## Gut amino acids and biogenic amines in 5-day-old Apis mellifera workers compared with newly emerged workers

Pooled guts, with the crop removed, were taken from honeybee workers aged 5 days, near the end of the period in which the gut microbiota becomes established. They were compared with guts from workers on the day of emergence. In insects, tyramine is made from tyrosine, and serotonin and kynurenine are made from tryptophan.

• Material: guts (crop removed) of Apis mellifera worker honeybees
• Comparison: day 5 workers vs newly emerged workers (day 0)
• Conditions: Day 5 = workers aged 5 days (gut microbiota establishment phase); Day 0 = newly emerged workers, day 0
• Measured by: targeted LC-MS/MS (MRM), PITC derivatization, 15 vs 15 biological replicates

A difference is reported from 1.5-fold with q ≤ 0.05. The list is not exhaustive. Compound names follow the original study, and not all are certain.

Of 23 compounds tested, 4 were higher and 8 lower in “Day 5” than in “Day 0”.

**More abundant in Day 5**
• Tyramine | 23×, 15/15 agree
• Ornithine | 9.3×, 13/15 agree
• GABA | 3.4×, 14/15 agree
• Serotonin | 3×, 15/15 agree

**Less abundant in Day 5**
• Arginine | 3.1×, 15/15 agree
• Lysine | 3.1×, 15/15 agree
• Tyrosine | 3×, 15/15 agree
• Tryptophan | 2.5×, 15/15 agree
• Serine | 2.3×, 15/15 agree
• Phenylalanine | 2.1×, 15/15 agree
• Glutamine | 1.8×, 14/15 agree
• Threonine | 1.8×, 15/15 agree

Tyramine, ornithine, GABA and serotonin are higher. A broad set of amino acids is lower, among them arginine, lysine, tyrosine, tryptophan, serine and phenylalanine, including the precursors of the amines that rise. Gut contents are included in the samples, so changes in food intake during this period can contribute.